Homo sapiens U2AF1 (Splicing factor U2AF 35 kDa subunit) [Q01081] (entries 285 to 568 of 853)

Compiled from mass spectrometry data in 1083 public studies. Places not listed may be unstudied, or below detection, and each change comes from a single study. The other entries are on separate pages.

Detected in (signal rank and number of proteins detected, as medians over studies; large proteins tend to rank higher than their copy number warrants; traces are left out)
  ovarian tumor; #1100 of 7300 (3 studies, 840 to 1200)
  lung microvascular endothelial cells; #900 of 4600 (1 study)
  SK-OV-3 cells; #920 of 4800 (3 studies, 740 to 3200)
  SeAx cells; #790 of 3500 (1 study)
  colon goblet cells; #1100 of 6800 (1 study)
  SKM-1 cells; #1000 of 6000 (1 study)
  A2780 cells; #1200 of 7300 (3 studies, 620 to 2700)
  Huh7 cells (Homo sapiens with SARS coronavirus); #1100 of 6500 (1 study)
  hTERT RPE-1 cells; #1100 of 7100 (3 studies, 770 to 1700)
  induced neurons; #1200 of 7600 (3 studies, 660 to 2900)
  mammary epithelial and breast cancer cell lines; #880 of 4300 (1 study)
  UM-UC-3 cells; #750 of 3100 (1 study)
  A-498 cells; #1200 of 7400 (1 study)
  umbilical vein endothelial cells; #990 of 5400 (5 studies, 440 to 1300)
  embryoid bodies; #1200 of 7200 (1 study)
  H1944 cells; #700 of 2700 (1 study)
  placental villi; #780 of 3200 (1 study)
  H226 cells; #770 of 3100 (1 study)
  cardiac organoids; #990 of 5200 (2 studies, 980 to 1000)
  NCI-H1975 cells; #1000 of 5500 (2 studies, 700 to 1300)
  MCF10A cells; #1100 of 6000 (8 studies, middle half 860 to 1600)
  iPSC-derived midbrain dopaminergic neurons; #1100 of 6800 (2 studies, 380 to 1900)
  differentiated SH-SY5Y cells; #510 of 1300 (1 study)
  CD8+ T cells; #680 of 2400 (4 studies, 590 to 860)
  circulating osteoprogenitor cells; #740 of 2900 (1 study)
  Hep3B2.1-7 cells; #1100 of 6600 (1 study)
  HaCaT cells; #670 of 2300 (8 studies, middle half 480 to 990)
  placental villi (Homo sapiens with Zika virus); #800 of 3200 (1 study)
  breast cell lines; #680 of 2300 (1 study)
  SCC-25 cells; #800 of 3300 (1 study)
  MDA-MB-468 cells; #1100 of 6200 (4 studies, 590 to 2100)
  hepatic stellate cells; #1100 of 6400 (1 study)
  monocytes (Homo sapiens with Zika virus); #760 of 2800 (1 study)
  GP2d cells; #1100 of 6200 (1 study)
  UPMD2 cells; #800 of 3200 (1 study)
  lentoid bodies; #1300 of 8700 (1 study)
  pheochromocytoma cells; #870 of 3600 (1 study)
  A549 cells (Homo sapiens with Severe acute respiratory syndrome coronavirus 2); #970 of 4500 (3 studies, 840 to 1400)
  HPNE cells; #1000 of 4900 (1 study)
  OVCAR-8 cells; #1100 of 6000 (1 study)
  A549 cells; #1200 of 6400 (23 studies, middle half 780 to 1600)
  HPAF-II cells; #890 of 3800 (2 studies, 810 to 980)
  A549 cells (Homo sapiens with Human adenovirus C serotype 5); #1100 of 5600 (1 study)
  urothelial cells (Homo sapiens with BK polyomavirus); #1300 of 7500 (1 study)
  SK-N-SH cells (Homo sapiens with Severe acute respiratory syndrome coronavirus 2); #1000 of 4600 (1 study)
  Calu-3 cells; #1300 of 7400 (1 study)
  MO3.13 cells; #630 of 1800 (2 studies, 310 to 960)
  HSC-6 cells; #840 of 3200 (1 study)
  astrocytes (Homo sapiens with Severe acute respiratory syndrome coronavirus 2); #1100 of 5600 (1 study)
  monocytes; #800 of 2900 (4 studies, 440 to 1200)
  liver metastasis; #1200 of 7000 (1 study)
  KM12 cells; #1100 of 5500 (2 studies, 180 to 2000)
  amniotic fluid cells; #770 of 2700 (1 study)
  bone marrow mesenchymal stromal cells; #1100 of 5800 (1 study)
  HK-2 cells (Homo sapiens with Severe acute respiratory syndrome coronavirus 2); #980 of 4300 (1 study)
  brain microvascular endothelial cells; #1000 of 4900 (5 studies, 740 to 1700)
  urothelial cells; #1300 of 7500 (1 study)
  JJN-3 cells; #1400 of 8400 (1 study)
  PC-3 cells; #1200 of 6400 (9 studies, middle half 860 to 1500)
  cancer cell lines; #1300 of 6900 (2 studies, 760 to 1700)
  OE33 cells; #1000 of 4600 (2 studies)
  AsPC-1 cells; #950 of 4000 (3 studies, 880 to 2100)
  enteroids; #1200 of 6300 (1 study)
  keratinocytes; #970 of 4100 (6 studies, 600 to 1200)
  T24 cells; #1200 of 5700 (3 studies, 1100 to 1500)
  A1847 cells; #1000 of 4400 (1 study)
  induced pluripotent stem cells; #1300 of 7700 (15 studies, middle half 650 to 1500)
  thyroid gland; #980 of 4100 (2 studies, 830 to 1100)
  HPDE cells; #770 of 2500 (1 study)
  iPSC-derived astrocytes; #1300 of 6800 (4 studies, 930 to 1700)
  U937 cells; #1100 of 5400 (6 studies, 610 to 1700)
  Capan-2 cells; #940 of 3700 (2 studies, 760 to 1100)
  PL45 cells; #780 of 2500 (1 study)
  RPTEC/TERT1 cells; #980 of 4000 (1 study)
  myotubes; #920 of 3500 (2 studies, 850 to 980)
  pancreas; #1200 of 6300 (2 studies, 600 to 1900)
  BeWo b30 cells; #990 of 4000 (1 study)
  head and neck squamous cell carcinoma tumor; #1500 of 9200 (1 study)
  Ewing sarcoma xenograft tumors (Homo sapiens with Mus musculus); #1200 of 5600 (1 study)
  BxPC-3 cells; #770 of 2400 (1 study)
  iPSC-derived microglia; #1300 of 6700 (2 studies, 950 to 1700)
  lung; #1200 of 5800 (3 studies, 780 to 1600)
  tonsil; #1100 of 5000 (1 study)
  SW1710 cells; #800 of 2500 (1 study)
  cultured cancer cells; #1500 of 8300 (1 study)
  SNU-C5 cells; #1400 of 8000 (1 study)
  BJ-5ta cells; #1300 of 6400 (1 study)
  Calu-3 cells (Homo sapiens with Severe acute respiratory syndrome coronavirus 2); #1400 of 7400 (3 studies, 560 to 3600)
  pluripotent stem cell-derived neurons; #1000 of 4100 (1 study)
  QH cells; #960 of 3500 (1 study)
  iPSC-derived macrophages; #1200 of 5300 (3 studies, 1100 to 1600)
  OE19 cells; #920 of 3200 (1 study)
  SNU-C5 cells (Homo sapiens with Escherichia coli); #1500 of 9100 (1 study)
  HBLAK cells; #800 of 2400 (1 study)
  HFF-1 cells (Homo sapiens with Human betaherpesvirus 5); #1200 of 5100 (1 study)
  NCI-H1568 cells; #1400 of 7200 (1 study)
  WM239A cells; #1400 of 7200 (1 study)
  pancreatic duct-like organoids; #1200 of 5200 (2 studies, 720 to 1600)
  451Lu cells; #1000 of 4000 (1 study)
  aortic smooth muscle cells; #1200 of 5300 (1 study)
  1BR3-hTERT cells; #1400 of 7400 (1 study)
  U1 cells (Homo sapiens with Human immunodeficiency virus 1); #1300 of 6400 (1 study)
  SET-2 cells; #1300 of 5900 (1 study)
  LNCaP-abl cells; #720 of 1900 (1 study)
  ReN-derived astrocytes; #800 of 2300 (1 study)
  THP-1 cells (Homo sapiens with Mycobacterium marinum); #920 of 3100 (1 study)
  TT cells; #1500 of 8100 (1 study)
  synovial fibroblasts; #1300 of 6000 (1 study)
  VM-Cub-1 cells; #820 of 2400 (1 study)
  kidney organoids; #1100 of 4200 (1 study)
  HFF-1 cells; #1200 of 4700 (4 studies, 990 to 1400)
  kidney tubules; #1200 of 5000 (1 study)
  rectal cancer; #1100 of 4000 (1 study)
  neuroblastoma cells; #1100 of 3800 (1 study)
  HEK293T cells (Homo sapiens with Human immunodeficiency virus 2); #490 of 820 (1 study)
  intestinal epithelial cell monolayers; #1300 of 5500 (1 study)
  mesenchymal stem cells; #1400 of 6300 (3 studies, 700 to 3500)
  skin fibroblasts; #1100 of 4100 (4 studies, 920 to 1700)
  CFPAC-1 cells; #820 of 2300 (1 study)
  pancreatic cancer cells; #1400 of 6300 (3 studies, 300 to 1600)
  RT-112 cells; #880 of 2600 (1 study)
  Caco-2 cells; #1200 of 4500 (7 studies, 590 to 3000)
  iPS cells; #1000 of 3400 (5 studies, 730 to 1500)
  KGN cells; #1100 of 4100 (3 studies, 770 to 1200)
  microglia; #1500 of 7200 (1 study)
  U-87 MG cells; #1300 of 5200 (4 studies, 590 to 1700)
  iPSC-derived neuronal cells; #1500 of 7600 (1 study)
  lung alveoli; #720 of 1700 (1 study)
  MCF7 and T47D cells; #1500 of 7400 (1 study)
  N/TERT-1 keratinocytes; #1500 of 6900 (1 study)
  skull; #1200 of 4200 (2 studies, 1100 to 1200)
  iPSC-derived cardiomyocyte differentiation culture; #1200 of 4400 (1 study)
  midbrain organoids; #1200 of 4400 (2 studies, 930 to 1400)
  Huh7 cells (Homo sapiens with MERS coronavirus); #1500 of 6900 (1 study)
  pancreatic neuroendocrine neoplasm; #1500 of 7000 (1 study)
  craniopharyngioma; #1100 of 3600 (1 study)
  BPH1 cells; #720 of 1600 (1 study)
  vertebra bone marrow; #1300 of 5400 (1 study)
  bronchoalveolar lavage fluid; #1200 of 4600 (1 study)
  PEO1 cells; #1400 of 6300 (1 study)
  MEL202 R625G-DEG cells; #1600 of 7900 (1 study)
  iPSC-derived neural cells; #1700 of 8300 (1 study)
  A375R cells; #1400 of 5600 (1 study)
  brainstem organoids; #1000 of 3000 (1 study)
  MDA-MB-436 cells; #750 of 1600 (1 study)
  N/TERT keratinocytes; #1300 of 4700 (1 study)
  nasal epithelium ALI culture (Homo sapiens with Severe acute respiratory syndrome coronavirus 2); #1200 of 4300 (1 study)
  cardiac fibroblasts; #1200 of 3900 (1 study)
  skull bone marrow; #1200 of 4300 (1 study)
  adrenal gland; #1600 of 6900 (2 studies, 620 to 2500)
  lung adenocarcinoma cells; #1600 of 7100 (2 studies, 1200 to 2000)
  SUIT-2 cells; #940 of 2500 (1 study)
  nasal epithelium ALI culture; #1200 of 4300 (1 study)
  cholangiocytes; #1600 of 7500 (1 study)
  mature scar; #710 of 1400 (1 study)
  Caco-2 cells (Homo sapiens with Severe acute respiratory syndrome coronavirus 2); #1300 of 5100 (4 studies, 900 to 1800)
  lung tumor; #1300 of 4700 (5 studies, 610 to 2600)
  WM-266-4 cells; #940 of 2500 (1 study)
  H1792 cells; #1000 of 2900 (1 study)
  epidermis of skin equivalent; #1200 of 3700 (1 study)
  naive pluripotent stem cells; #1200 of 4300 (1 study)
  JHOC-5 cells; #1600 of 6900 (2 studies, 680 to 2500)
  colorectal tumor; #1500 of 6100 (3 studies, 990 to 1900)
  stem cell-derived cerebral organoids; #1400 of 5600 (1 study)
  UPMM3 cells; #1100 of 3200 (1 study)
  CHLA-266 cells; #1000 of 2700 (1 study)
  dental pulp stem cells; #1300 of 4400 (1 study)
  SNU-423 cells; #1600 of 6600 (1 study)
  monocyte-derived mature dendritic cells; #1200 of 3900 (1 study)
  THP-1 macrophages (Homo sapiens with Vaccinia virus); #1600 of 7200 (1 study)
  renal proximal tubular epithelial cells; #1700 of 7500 (1 study)
  monocyte-derived mature dendritic cells (Homo sapiens with Human alphaherpesvirus 2); #1200 of 3900 (1 study)
  renal proximal tubular epithelial cells (Homo sapiens with BK polyomavirus); #1700 of 7500 (1 study)
  H4 neuroglioma cells; #1100 of 3500 (1 study)
  BT-474 cells; #1500 of 5800 (4 studies, 700 to 2500)
  GAMG cells; #1600 of 7000 (2 studies, 1500 to 1800)
  monocyte-derived mature dendritic cells (Homo sapiens with Human alphaherpesvirus 1); #1200 of 3900 (1 study)
  ascending colon; #940 of 2300 (1 study)
  anterior lens capsule; #1500 of 5500 (1 study)
  pericytes (Homo sapiens with Severe acute respiratory syndrome coronavirus 2); #1600 of 6500 (1 study)
  OCI-Ly1 cells; #1800 of 7900 (1 study)
  breast; #1200 of 3900 (4 studies, 700 to 1400)
  skin; #1100 of 3200 (8 studies, middle half 1000 to 1500)
  prostate tumor xenograft; #780 of 1500 (1 study)
  pancreatic stellate cells; #1100 of 2800 (2 studies, 730 to 1400)
  Caki-1 cells; #840 of 1700 (2 studies, 420 to 1300)
  cardiac microtissue; #1200 of 3300 (1 study)
  lymph node; #920 of 2000 (1 study)
  HFFF2 cells (Homo sapiens with Human betaherpesvirus 5); #1700 of 6800 (1 study)
  B cells; #1400 of 4400 (2 studies, 500 to 2200)
  kidney tubular epithelial cells; #2000 of 9200 (1 study)
  dentate gyrus; #1400 of 4900 (1 study)
  monocyte-derived macrophages; #1600 of 5700 (7 studies, 920 to 1900)
  Hs 766T cells; #1100 of 2700 (1 study)
  liver spheroids; #1600 of 5900 (1 study)
  podocytes; #1000 of 2400 (1 study)
  RD cells (Homo sapiens with Enterovirus A71); #1100 of 2600 (1 study)
  intrahepatic cholangiocarcinoma cell lines; #1100 of 2700 (1 study)
  meibomian gland carcinoma cells; #1300 of 3800 (1 study)
  mature monocyte-derived dendritic cells; #1300 of 3800 (1 study)
  ERα-CALUX cells; #1500 of 4700 (1 study)
  GSC456 glioblastoma stem cells; #1800 of 7000 (1 study)
  granulosa cells; #1300 of 4000 (4 studies, 1300 to 1500)
  mature monocyte-derived dendritic cells (Homo sapiens with human herpesvirus 1); #1300 of 3800 (1 study)
  NCM460 cells; #780 of 1300 (1 study)
  Burkitt lymphoma tumor; #1500 of 4900 (1 study)
  urinary bladder; #1400 of 4600 (1 study)
  NB1 cells; #2000 of 8300 (2 studies, 680 to 3200)
  bladder cancer cell lines; #1500 of 4900 (1 study)
  myocardium; #1700 of 6000 (1 study)
  pericytes (Homo sapiens with Human immunodeficiency virus 1 with Severe acute respiratory syndrome coronavirus 2); #1800 of 6500 (1 study)
  T47D cells; #1500 of 4800 (7 studies, 670 to 2700)
  colorectal adenoma; #1700 of 6300 (2 studies, 860 to 2600)
  RC-K8 cells; #1900 of 7800 (1 study)
  cancer-associated fibroblasts; #1800 of 6700 (2 studies, 1300 to 2300)
  SW1990 cells; #1900 of 7000 (1 study)
  heart left ventricle; #1600 of 5500 (1 study)
  HFFF-TERT fibroblasts; #1700 of 5700 (1 study)
  LM2 cells; #1900 of 7400 (1 study)
  thrombus; #1100 of 2300 (1 study)
  OMM2.3 cells; #1300 of 3300 (1 study)
  peripheral blood mononuclear cells; #1700 of 5900 (5 studies, 260 to 2900)
  BT-20 cells; #2000 of 8100 (1 study)
  Patu-T cells; #1200 of 2800 (1 study)
  HFF-1 cells (Homo sapiens with Monkeypox virus); #1200 of 3000 (1 study)
  SUM159PT cells; #1700 of 5600 (5 studies, 460 to 2500)
  dermal fibroblasts; #1700 of 5700 (8 studies, middle half 1300 to 1900)
  cortical organoids; #1200 of 3000 (2 studies, 470 to 2000)
  HFFF-TERT fibroblasts (Homo sapiens with Vaccinia virus); #1700 of 5800 (1 study)
  tumor-associated macrophages; #1600 of 4700 (2 studies, 1400 to 1700)
  breast tumor; #1500 of 4500 (4 studies, 360 to 2000)
  carotid atherosclerotic plaque; #1600 of 4400 (1 study)
  intestinal organoid monolayers (Homo sapiens with microbial community); #1900 of 6300 (1 study)
  BT12 cells; #1200 of 2400 (1 study)
  mature monocyte-derived dendritic cells (Homo sapiens with human herpesvirus 2); #1500 of 3800 (1 study)
  iPSC-derived cardioids; #1600 of 4600 (1 study)
  meninges; #1300 of 3100 (1 study)
  NCI-H838 cells; #1300 of 3100 (1 study)
  patient-derived tumoroids; #2000 of 6600 (1 study)
  cultured breast cell line; #2000 of 6900 (1 study)
  A549 cells (Homo sapiens with Simian adenovirus Y25 with Severe acute respiratory syndrome coronavirus 2); #1900 of 6400 (1 study)
  UMRC-2 cells; #1200 of 2400 (1 study)
  alveolar type 2 epithelial cells; #1200 of 2600 (1 study)
  bronchial epithelial cells; #1500 of 3600 (2 studies, 1000 to 1900)
  HepaRG cells; #1100 of 2200 (3 studies, 940 to 1200)
  HFFF2 cells; #2000 of 6700 (1 study)
  cultured adipocytes; #1900 of 6000 (1 study)
  iPSC-derived cortical neurons; #1800 of 5500 (2 studies, 750 to 2900)
  BJ fibroblasts; #1200 of 2500 (1 study)
  pelvis bone marrow; #1800 of 5500 (1 study)
  HPAC cells; #1600 of 4300 (2 studies, 760 to 2500)
  UPMM2 cells; #1400 of 3000 (1 study)
  gingiva; #940 of 1400 (1 study)
  dermal lymphatic endothelial cells; #1700 of 4600 (1 study)
  distal colon; #980 of 1600 (1 study)
  olfactory neuroepithelial cells; #1400 of 2900 (1 study)
  tumor; #2000 of 6200 (1 study)
  C3A cells; #1500 of 3400 (1 study)
  esophageal epithelium; #1300 of 2500 (1 study)
  3D bone model; #1500 of 3300 (1 study)
  pancreatic islets; #1700 of 4700 (3 studies, 690 to 1900)
  kidney; #1500 of 3400 (2 studies, 600 to 2400)
  primary hepatocytes; #1900 of 5400 (2 studies, 1700 to 2100)
  ovarian carcinoma; #1700 of 4400 (1 study)
  colon; #1700 of 4300 (2 studies, 1600 to 1700)
  bronchial epithelial cells (Homo sapiens with Severe acute respiratory syndrome-related coronavirus); #1900 of 5400 (1 study)
  mesangial cells; #2100 of 6800 (1 study)
  bronchial epithelial cells (Homo sapiens with Severe acute respiratory syndrome coronavirus 2); #1900 of 5400 (1 study)
  spleen; #1500 of 3200 (1 study)
  myoblasts; #1200 of 2000 (1 study)
  mitral valve; #1400 of 3000 (1 study)
  PNT1A cells; #1900 of 5300 (1 study)
  NCI-H929 cells; #2400 of 8500 (1 study)
  thoracic aorta; #2200 of 6800 (1 study)
  foreskin fibroblasts; #1900 of 4900 (2 studies, 1500 to 2200)
  pancreatic tumor; #2300 of 7600 (1 study)
  dermal microvascular endothelial cells; #2200 of 6700 (2 studies, 640 to 3700)
  ARPE-19 cells; #2200 of 6600 (2 studies, 750 to 3600)
  temporal cortex; #1900 of 4800 (2 studies, 1500 to 2200)
  placenta barrier model; #2200 of 7000 (1 study)
  skin mast cells; #1400 of 2900 (1 study)
  colon mucosa; #1500 of 3300 (3 studies, 1500 to 1800)
  BT-549 cells; #2100 of 5900 (4 studies, 1100 to 2900)
  iris; #1400 of 2800 (1 study)